**Metabolite changes in human NCI/ADR-RES cells after MCJ-mimetic MITOx30 treatment (positive-ion mode)**

MCJ (DnaJC15) is a mitochondrial inner-membrane protein that restrains respiratory complex I, and many chemoresistant cancer cells lose it. MITOx30 is a synthetic mimetic of MCJ's N-terminal region, designed to dampen mitochondrial respiration and so starve ABC drug-efflux pumps of ATP. Doxorubicin-resistant NCI/ADR-RES ovarian cancer cells were given 25 µM MITOx30 or vehicle for 12 h before metabolite extraction.

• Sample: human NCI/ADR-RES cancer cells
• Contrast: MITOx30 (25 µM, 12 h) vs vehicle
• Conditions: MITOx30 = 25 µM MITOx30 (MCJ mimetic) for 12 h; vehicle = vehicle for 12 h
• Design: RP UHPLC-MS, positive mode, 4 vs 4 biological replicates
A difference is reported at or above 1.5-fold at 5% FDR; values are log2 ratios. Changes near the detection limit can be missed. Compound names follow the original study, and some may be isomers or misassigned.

Of 74 compounds tested, 4 were higher and 3 lower in “MITOx30” than in “vehicle”.

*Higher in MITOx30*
• AMP; +1.1, 4/4 agree
• Guanine; +1.0, 4/4 agree
• Phosphate; +0.8, 4/4 agree
• Cysteine; +0.7, 4/4 agree

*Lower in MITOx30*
• Taurine; -1.2, 4/4 agree
• Hypotaurine; -0.8, 4/4 agree
• 5,6-Dihydrothymine; -0.6, 4/4 agree

AMP and free phosphate rise, which fits a fall in the cell's energy charge when mitochondrial ATP production is attenuated. Taurine and its precursor hypotaurine both fall, pointing to an effect on sulfur amino acid metabolism.